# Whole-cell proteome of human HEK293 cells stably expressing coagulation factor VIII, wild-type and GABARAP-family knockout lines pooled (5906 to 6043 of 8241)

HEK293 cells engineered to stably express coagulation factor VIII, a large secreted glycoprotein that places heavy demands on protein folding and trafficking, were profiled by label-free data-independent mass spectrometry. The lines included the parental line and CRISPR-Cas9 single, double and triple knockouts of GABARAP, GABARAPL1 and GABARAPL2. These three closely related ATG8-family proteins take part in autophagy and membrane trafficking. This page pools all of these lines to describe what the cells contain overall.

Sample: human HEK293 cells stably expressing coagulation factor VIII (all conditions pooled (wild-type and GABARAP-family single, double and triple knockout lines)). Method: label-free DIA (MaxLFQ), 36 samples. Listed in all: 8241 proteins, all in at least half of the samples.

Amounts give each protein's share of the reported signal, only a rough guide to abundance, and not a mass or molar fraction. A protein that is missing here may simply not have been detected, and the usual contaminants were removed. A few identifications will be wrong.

ITPR1: 8.8 ppm; DERPC: 8.8 ppm; ING2: 8.8 ppm; CEP350: 8.7 ppm; DPY19L1: 8.7 ppm; HS6ST2: 8.7 ppm; TRMT61B: 8.7 ppm; E2F4: 8.7 ppm; RASAL2: 8.7 ppm; DNMT3A: 8.7 ppm; RANBP10: 8.7 ppm; RFTN1: 8.7 ppm; DAB2IP: 8.7 ppm; SHCBP1: 8.7 ppm; HEMK2: 8.7 ppm; UBN2: 8.7 ppm; MAN2C1: 8.7 ppm; PHF21A: 8.7 ppm; UBIAD1: 8.7 ppm; TTPAL: 8.7 ppm.
SKA1: 8.7 ppm; REEP3: 8.7 ppm; CPT1A: 8.6 ppm; JAK1: 8.6 ppm; EXT2: 8.6 ppm; BPGM: 8.6 ppm; XPC: 8.6 ppm; ANKRD13C: 8.6 ppm; TAF5L: 8.6 ppm; PPP1R13L: 8.6 ppm; FUT8: 8.6 ppm; GSTA4: 8.6 ppm; TOR1B: 8.6 ppm; TMOD2: 8.6 ppm; PLCL2: 8.6 ppm; TP53I11: 8.6 ppm; KIF14: 8.6 ppm; FGFR1OP2: 8.6 ppm; STAU2: 8.6 ppm; ZNF644: 8.6 ppm.
POMT1: 8.6 ppm; GSE1: 8.6 ppm; KAT8: 8.6 ppm; KCTD10: 8.6 ppm; TANC2: 8.6 ppm; RHBDD1: 8.6 ppm; UXS1: 8.6 ppm; SERGEF: 8.6 ppm; NAA80: 8.5 ppm; DECR2: 8.5 ppm; MFSD5: 8.5 ppm; GPR107: 8.5 ppm; SMYD4: 8.5 ppm; KAT2A: 8.5 ppm; SLC9A6: 8.5 ppm; MAPKAP1: 8.5 ppm; SPA17: 8.5 ppm; CRADD: 8.5 ppm; UBN1: 8.5 ppm; SENP6: 8.5 ppm.
GPCPD1: 8.5 ppm; HIC2: 8.5 ppm; AMMECR1: 8.5 ppm; GALNS: 8.5 ppm; GPBP1L1: 8.5 ppm; MTO1: 8.5 ppm; PRPF18: 8.5 ppm; TP53I3: 8.4 ppm; WDR35: 8.4 ppm; CSNK1G2: 8.4 ppm; CRTC3: 8.4 ppm; MAFB: 8.4 ppm; TMEM63B: 8.4 ppm; FBXO5: 8.4 ppm; NDUFAF5: 8.4 ppm; CD151: 8.4 ppm; RALGPS2: 8.4 ppm; AMMECR1L: 8.4 ppm; RETSAT: 8.4 ppm; DNAJC5: 8.4 ppm.
ZNF131: 8.4 ppm; XRCC3: 8.4 ppm; MCM9: 8.4 ppm; TMLHE: 8.4 ppm; RAB28: 8.4 ppm; SKA3: 8.3 ppm; TLCD3A: 8.3 ppm; UEVLD: 8.3 ppm; PCDH7: 8.3 ppm; TSR3: 8.3 ppm; KAT5: 8.3 ppm; PBX1: 8.3 ppm; PRKCZ: 8.3 ppm; RNPC3: 8.3 ppm; TBC1D10A: 8.3 ppm; RAI1: 8.3 ppm; TAOK3: 8.3 ppm; CCDC28A: 8.3 ppm; CD55: 8.3 ppm; NEURL4: 8.2 ppm.
SNX25: 8.2 ppm; BRAF: 8.2 ppm; ITPKB: 8.2 ppm; HPSE: 8.2 ppm; EYA4: 8.2 ppm; SEC14L2: 8.2 ppm; ARHGEF40: 8.2 ppm; RC3H2: 8.2 ppm; RIC8B: 8.2 ppm; CCDC106: 8.2 ppm; KIAA1191: 8.2 ppm; LRRC8C: 8.2 ppm; ANO10: 8.2 ppm; EIF4EBP2: 8.2 ppm; SV2A: 8.2 ppm; NAXD: 8.2 ppm; UBTD2: 8.1 ppm; LONRF2: 8.1 ppm; KAT14: 8.1 ppm; ICE2: 8.1 ppm.
MED26: 8.1 ppm; KCTD9: 8.1 ppm; WRAP73: 8.1 ppm; ARNT: 8.1 ppm; SYNGR3: 8.1 ppm; MCM10: 8.1 ppm; PCGF1: 8.1 ppm; H6PD: 8.1 ppm; COMMD7: 8.1 ppm; ARRB1: 8.1 ppm; AKR1C3: 8.1 ppm; CHPT1: 8.1 ppm; FOXRED2: 8.1 ppm; SAT2: 8.1 ppm; GNAO1: 8.1 ppm; TRPT1: 8.1 ppm; ANKRD54: 8.1 ppm; IFT80: 8.1 ppm.